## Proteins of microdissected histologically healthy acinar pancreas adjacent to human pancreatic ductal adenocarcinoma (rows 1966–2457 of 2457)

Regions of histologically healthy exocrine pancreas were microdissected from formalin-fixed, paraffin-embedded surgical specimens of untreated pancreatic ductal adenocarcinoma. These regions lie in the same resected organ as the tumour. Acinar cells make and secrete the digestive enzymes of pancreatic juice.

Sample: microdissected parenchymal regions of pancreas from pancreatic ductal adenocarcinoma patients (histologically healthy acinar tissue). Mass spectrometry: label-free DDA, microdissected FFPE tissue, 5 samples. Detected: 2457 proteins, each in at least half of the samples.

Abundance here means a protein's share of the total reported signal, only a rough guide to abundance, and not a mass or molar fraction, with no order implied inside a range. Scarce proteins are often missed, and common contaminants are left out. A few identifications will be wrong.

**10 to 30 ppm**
  AARS2 [Q5JTZ9]
  ACSF3 [Q4G176]
  ACSL1 [P33121]
  ADPRS [Q9NX46]
  APOBR [Q0VD83]
  APOC3 [P02656]
  ATP6V1C1 [P21283]
  BCKDK [O14874]
  BCS1L [Q9Y276]
  BID [P55957]
  BPHL [Q86WA6]
  BPNT1 [O95861]
  C1R [P00736]
  C5 [P01031]
  CAPS [Q13938]
  CCDC50 [Q8IVM0]
  CHTOP [Q9Y3Y2]
  CISD1 [Q9NZ45]
  COL11A1 [P12107]
  CROCC [Q5TZA2]
  CUL4A [Q13619]
  DCTN3 [O75935]
  DHRS2 [Q13268]
  DNAJC11 [Q9NVH1]
  DPY30 [Q9C005]
  DUSP3 [P51452]
  ENOPH1 [Q9UHY7]
  ENTPD1 [P49961]
  EPS8L1 [Q8TE68]
  FBXO2 [Q9UK22]
  FKBP9 [O95302]
  FUBP3 [Q96I24]
  GALK2 [Q01415]
  GAR1 [Q9NY12]
  GCA [P28676]
  GGACT [Q9BVM4]
  GNAQ [P50148]
  GNL1 [P36915]
  HAPLN3 [Q96S86]
  HIP1 [O00291]
  HK3 [P52790]
  HPCAL1 [P37235]
  HPR [P00739]
  INPP1 [P49441]
  ITGA2 [P17301]
  ITIH3 [Q06033]
  KIAA1217 [Q5T5P2]
  LBP [P18428]
  MACF1 [Q9UPN3]
  MAPK3 [P27361]
  MPRIP [Q6WCQ1]
  MRPL49 [Q13405]
  MYO5C [Q9NQX4]
  NAGA [P17050]
  NUP205 [Q92621]
  OPA3 [Q9H6K4]
  OSTF1 [Q92882]
  PCBD2 [Q9H0N5]
  PECAM1 [P16284]
  PFDN1 [O60925]
  PRKRA [O75569]
  PYCR2 [Q96C36]
  RAB35 [Q15286]
  RALB [P11234]
  RAP1GAP [P47736]
  RDH14 [Q9HBH5]
  RRAS2 [P62070]
  RUFY1 [Q96T51]
  SDSL [Q96GA7]
  SF3B6 [Q9Y3B4]
  SLC39A14 [Q15043]
  SMARCC2 [Q8TAQ2]
  SMARCE1 [Q969G3]
  SPON1 [Q9HCB6]
  SULT1E1 [P49888]
  SYNPO [Q8N3V7]
  TAP1 [Q03518]
  THBS2 [P35442]
  TIMM44 [O43615]
  TK2 [O00142]
  TMCO1 [Q9UM00]
  TMEM33 [P57088]
  TPP2 [P29144]
  TPST2 [O60704]
  TSFM [P43897]
  TXNDC12 [O95881]
  UBA5 [Q9GZZ9]
  UBE4A [Q14139]
  UBLCP1 [Q8WVY7]
  VAMP8 [Q9BV40]
  VPS25 [Q9BRG1]
  VPS36 [Q86VN1]
  WASHC5 [Q12768]

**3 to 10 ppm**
  ABLIM1 [O14639]
  ACTR1B [P42025]
  ADH1C [P00326]
  ADSS2 [P30520]
  AGK [Q53H12]
  AGPS [O00116]
  AGR3 [Q8TD06]
  AK4 [P27144]
  ALDH1A3 [P47895]
  ALDH1L1 [O75891]
  ALDH4A1 [P30038]
  ALOX5 [P09917]
  ALOX5AP [P20292]
  AMT [P48728]
  ANK1 [P16157]
  ANXA10 [Q9UJ72]
  AP1S1 [P61966]
  APOL1 [O14791]
  AQP1 [P29972]
  AQP12B [A6NM10]
  ARF5 [P84085]
  ARFGEF2 [Q9Y6D5]
  ARFIP2 [P53365]
  ARHGAP45 [Q92619]
  ARHGEF10L [Q9HCE6]
  ARL3 [P36405]
  ARMC10 [Q8N2F6]
  ARPC5L [Q9BPX5]
  ASPH [Q12797]
  ATG7 [O95352]
  ATP2B1 [P20020]
  ATP6V1D [Q9Y5K8]
  ATP6V1G1 [O75348]
  ATPAF2 [Q8N5M1]
  ATXN2L [Q8WWM7]
  BAG2 [O95816]
  BTF3 [P20290]
  C1orf198 [Q9H425]
  C2 [P06681]
  C7 [P10643]
  C8A [P07357]
  CA4 [P22748]
  CACYBP [Q9HB71]
  CAMK1D [Q8IU85]
  CAVIN2 [O95810]
  CAVIN3 [Q969G5]
  CBR3 [O75828]
  CBR4 [Q8N4T8]
  CCDC90B [Q9GZT6]
  CD2AP [Q9Y5K6]
  CD36 [P16671]
  CD81 [P60033]
  CDC42BPB [Q9Y5S2]
  CHD4 [Q14839]
  CLPP [Q16740]
  CLYBL [Q8N0X4]
  COL16A1 [Q07092]
  COMP [P49747]
  COMT [P21964]
  COPS6 [Q7L5N1]
  COPS8 [Q99627]
  COQ6 [Q9Y2Z9]
  COQ7 [Q99807]
  COX7C [P15954]
  CPSF7 [Q8N684]
  CSRP2 [Q16527]
  CTH [P32929]
  CTRB1 [P17538]
  CTSE [P14091]
  CTSH [P09668]
  CTSV [O60911]
  CYBC1 [Q9BQA9]
  CYBRD1 [Q53TN4]
  CYP1B1 [Q16678]
  CYP27A1 [Q02318]
  CYP51A1 [Q16850]
  DAP3 [P51398]
  DARS2 [Q6PI48]
  DCAKD [Q8WVC6]
  DDX23 [Q9BUQ8]
  DHRS1 [Q96LJ7]
  DHX29 [Q7Z478]
  DHX30 [Q7L2E3]
  DMD [P11532]
  DNAJB4 [Q9UDY4]
  DOCK8 [Q8NF50]
  DOK2 [O60496]
  DPP4 [P27487]
  DPYD [Q12882]
  DTYMK [P23919]
  DUT [P33316]
  EARS2 [Q5JPH6]
  ECHDC3 [Q96DC8]
  ECPAS [Q5VYK3]
  EIF2B3 [Q9NR50]
  EIF3M [Q7L2H7]
  EIF5B [O60841]
  ELMO1 [Q92556]
  ELN [P15502]
  EMC8 [O43402]
  EPB41L3 [Q9Y2J2]
  EPS8L2 [Q9H6S3]
  EPX [P11678]
  EXOC5 [O00471]
  FABP4 [P15090]
  FAM98A [Q8NCA5]
  FAP [Q12884]
  FBLN2 [P98095]
  FBP2 [O00757]
  FGL2 [Q14314]
  FHL2 [Q14192]
  FITM2 [Q8N6M3]
  FLNC [Q14315]
  FNDC1 [Q4ZHG4]
  FUCA1 [P04066]
  GGT5 [P36269]
  GIGYF2 [Q6Y7W6]
  GIT2 [Q14161]
  GLUL [P15104]
  GMFG [O60234]
  GMPS [P49915]
  GOPC [Q9HD26]
  GPR89B [P0CG08]
  GPX3 [P22352]
  GPX4 [P36969]
  GRPEL1 [Q9HAV7]
  GRSF1 [Q12849]
  GSDMD [P57764]
  GSDME [O60443]
  GYS1 [P13807]
  HDGFL2 [Q7Z4V5]
  HDGFL3 [Q9Y3E1]
  HGS [O14964]
  HIP1R [O75146]
  HLA-DPB1 [P04440]
  HMCN1 [Q96RW7]
  HSPA2 [P54652]
  IDH3G [P51553]
  IGKV2-24 [A0A0C4DH68]
  ITGAL [P20701]
  ITGAX [P20702]
  IVL [P07476]
  KANK2 [Q63ZY3]
  KANK4 [Q5T7N3]
  KDELR1 [P24390]
  KYAT3 [Q6YP21]
  LACTB2 [Q53H82]
  LAMA3 [Q16787]
  LANCL2 [Q9NS86]
  LBR [Q14739]
  LCLAT1 [Q6UWP7]
  LNPEP [Q9UIQ6]
  LRPAP1 [P30533]
  LTBP1 [Q14766]
  MAN2B1 [O00754]
  MAP7D1 [Q3KQU3]
  MBOAT7 [Q96N66]
  MCU [Q8NE86]
  METAP2 [P50579]
  MGAT2 [Q10469]
  MMP14 [P50281]
  MMP2 [P08253]
  MPDU1 [O75352]
  MRE11 [P49959]
  MRPL37 [Q9BZE1]
  MRPL50 [Q8N5N7]
  MRPS22 [P82650]
  MTHFS [P49914]
  MTREX [P42285]
  MTX1 [Q13505]
  MTX2 [O75431]
  MVD [P53602]
  MXRA5 [Q9NR99]
  MYD88 [Q99836]
  NAA50 [Q9GZZ1]
  NAPG [Q99747]
  NAT10 [Q9H0A0]
  NCBP1 [Q09161]
  NDUFS6 [O75380]
  NECAP2 [Q9NVZ3]
  NEDD8 [Q15843]
  NENF [Q9UMX5]
  NFIA [Q12857]
  NPTN [Q9Y639]
  NT5DC1 [Q5TFE4]
  NUDT19 [A8MXV4]
  NUDT9 [Q9BW91]
  OAS2 [P29728]
  OAS3 [Q9Y6K5]
  ODR4 [Q5SWX8]
  OPTN [Q96CV9]
  OSBPL8 [Q9BZF1]
  PAFAH1B3 [Q15102]
  PAIP1 [Q9H074]
  PALM2AKAP2 [Q9Y2D5]
  PARP4 [Q9UKK3]
  PAWR [Q96IZ0]
  PBDC1 [Q9BVG4]
  PC [P11498]
  PCSK2 [P16519]
  PCYT1A [P49585]
  PDHX [O00330]
  PDS5B [Q9NTI5]
  PELO [Q9BRX2]
  PEX11B [O96011]
  PFDN2 [Q9UHV9]
  PLOD1 [Q02809]
  PMPCA [Q10713]
  PNPT1 [Q8TCS8]
  POLDIP2 [Q9Y2S7]
  POLR2E [P19388]
  PPIC [P45877]
  PPIH [O43447]
  PPME1 [Q9Y570]
  PPP1R12C [Q9BZL4]
  PPP1R13L [Q8WUF5]
  PPP1R2 [P41236]
  PPP6C [O00743]
  PRKAA1 [Q13131]
  PRPF40A [O75400]
  PSAP [P07602]
  PSMD10 [O75832]
  PSPH [P78330]
  PTER [Q96BW5]
  PTPN1 [P18031]
  PXDN [Q92626]
  RAB31 [Q13636]
  RAB8A [P61006]
  RABGGTA [Q92696]
  RAC2 [P15153]
  RAD23A [P54725]
  RAD50 [Q92878]
  RAP1GDS1 [P52306]
  RBM25 [P49756]
  RBM3 [P98179]
  RBM47 [A0AV96]
  RFTN1 [Q14699]
  RHOG [P84095]
  RHOT1 [Q8IXI2]
  RP2 [O75695]
  RPS4Y1 [P22090]
  RRAGA [Q7L523]
  RRP12 [Q5JTH9]
  RUSF1 [Q96GQ5]
  SARS2 [Q9NP81]
  SCG3 [Q8WXD2]
  SCGB2A1 [O75556]
  SDCBP2 [Q9H190]
  SDR9C7 [Q8NEX9]
  SEC23IP [Q9Y6Y8]
  SEC63 [Q9UGP8]
  SELENOH [Q8IZQ5]
  SEPTIN5 [Q99719]
  SERPINB5 [P36952]
  SERPINF2 [P08697]
  SGCD [Q92629]
  SGPL1 [O95470]
  SH3GLB1 [Q9Y371]
  SHPK [Q9UHJ6]
  SIAE [Q9HAT2]
  SIDT2 [Q8NBJ9]
  SLC12A2 [P55011]
  SLC27A1 [Q6PCB7]
  SLIRP [Q9GZT3]
  SMC1A [Q14683]
  SMS [P52788]
  SNAP23 [O00161]
  SNF8 [Q96H20]
  SORBS3 [O60504]
  SPAG9 [O60271]
  SPARC [P09486]
  SPATA20 [Q8TB22]
  SPTAN1 [Q13813]
  SPTBN2 [O15020]
  SRRM1 [Q8IYB3]
  SRSF4 [Q08170]
  STAB1 [Q9NY15]
  STAT5A [P42229]
  STXBP1 [P61764]
  STXBP3 [O00186]
  SULF1 [Q8IWU6]
  SUPT16H [Q9Y5B9]
  SUSD2 [Q9UGT4]
  TAF15 [Q92804]
  TAPBP [O15533]
  TBC1D2 [Q9BYX2]
  TBC1D2B [Q9UPU7]
  TBXAS1 [P24557]
  THBS4 [P35443]
  THYN1 [Q9P016]
  TIA1 [P31483]
  TIMM29 [Q9BSF4]
  TIMP1 [P01033]
  TIMP3 [P35625]
  TJP3 [O95049]
  TM9SF2 [Q99805]
  TMED4 [Q7Z7H5]
  TMEM126A [Q9H061]
  TMEM167A [Q8TBQ9]
  TMX4 [Q9H1E5]
  TNS2 [Q63HR2]
  TOM1 [O60784]
  TRIM21 [P19474]
  TRIP11 [Q15643]
  TRMT10C [Q7L0Y3]
  TSG101 [Q99816]
  TTC38 [Q5R3I4]
  TTLL12 [Q14166]
  TXLNA [P40222]
  TXNRD2 [Q9NNW7]
  UBA6 [A0AVT1]
  UBQLN2 [Q9UHD9]
  UBR4 [Q5T4S7]
  UBXN1 [Q04323]
  UCHL1 [P09936]
  UFSP2 [Q9NUQ7]
  UGT1A10 [Q9HAW8]
  UQCR10 [Q9UDW1]
  USP47 [Q96K76]
  VDAC3 [Q9Y277]
  VPS18 [Q9P253]
  VPS26B [Q4G0F5]
  VPS4A [Q9UN37]
  VPS4B [O75351]
  VWA8 [A3KMH1]
  WASF2 [Q9Y6W5]
  YARS2 [Q9Y2Z4]
  YTHDF3 [Q7Z739]
  ZG16B [Q96DA0]

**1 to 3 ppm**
  ABI3BP [Q7Z7G0]
  AKR1B10 [O60218]
  ARHGEF2 [Q92974]
  ARIH1 [Q9Y4X5]
  ATP2C1 [P98194]
  CCDC88B [A6NC98]
  CNOT1 [A5YKK6]
  COG3 [Q96JB2]
  COL8A1 [P27658]
  DDX39A [O00148]
  DDX60 [Q8IY21]
  DHX38 [Q92620]
  DNAJA1 [P31689]
  DNAJA3 [Q96EY1]
  DNAJC1 [Q96KC8]
  DOCK7 [Q96N67]
  ENPEP [Q07075]
  EPB41 [P11171]
  FABP3 [P05413]
  GIMAP1 [Q8WWP7]
  GIMAP4 [Q9NUV9]
  GLRX3 [O76003]
  HSPA12A [O43301]
  IGFBP3 [P17936]
  IGHV3-74 [A0A0B4J1X5]
  IL16 [Q14005]
  INPP4B [O15327]
  ITPRID2 [P28290]
  LCN2 [P80188]
  MAN2A1 [Q16706]
  MCUR1 [Q96AQ8]
  MFGE8 [Q08431]
  MUC1 [P15941]
  MUC5B [Q9HC84]
  NDUFA6 [P56556]
  NEK6 [Q9HC98]
  NRP1 [O14786]
  NT5E [P21589]
  P4HA1 [P13674]
  P4HA2 [O15460]
  PDGFRB [P09619]
  PDS5A [Q29RF7]
  PEA15 [Q15121]
  PLRG1 [O43660]
  POGLUT3 [Q7Z4H8]
  PSMD14 [O00487]
  QPRT [Q15274]
  RANGAP1 [P46060]
  RBBP7 [Q16576]
  RBP1 [P09455]
  RENBP [P51606]
  RMDN3 [Q96TC7]
  RPS6KA1 [Q15418]
  SKIC2 [Q15477]
  SLC25A12 [O75746]
  SRPX [P78539]
  STK39 [Q9UEW8]
  SYNPO2 [Q9UMS6]
  TACC1 [O75410]
  TCIRG1 [Q13488]
  TMSB4X [P62328]
  TSNAX [Q99598]
  VAC14 [Q08AM6]
  VPS13C [Q709C8]
  VPS33A [Q96AX1]
  VPS35L [Q7Z3J2]

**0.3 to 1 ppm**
  CFHR1 [Q03591]
  LMOD1 [P29536]
  PLA2G4A [P47712]
  PLOD2 [O00469]